# Gallus gallus A0A3Q2TZR3 Uncharacterized protein

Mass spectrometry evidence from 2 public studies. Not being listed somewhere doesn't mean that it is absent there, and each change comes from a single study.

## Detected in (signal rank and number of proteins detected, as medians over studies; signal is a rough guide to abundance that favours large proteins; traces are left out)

- chondrogenic micromass culture — no. 3900 of 5900 (1 study)

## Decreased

- chondrogenic micromass cultures from chicken embryonic limb bud chondroprogenitor cells | day 15 vs day 1 of chondrogenic culture | 2.1x (n=3)

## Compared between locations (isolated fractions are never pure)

- Gallus gallus embryo cells | migrasomes (collagen) vs cell body | 1.8x lower (n=3)
- Gallus gallus embryo cells | migrasomes (trypsin) vs cell body | 1.5x lower (n=2)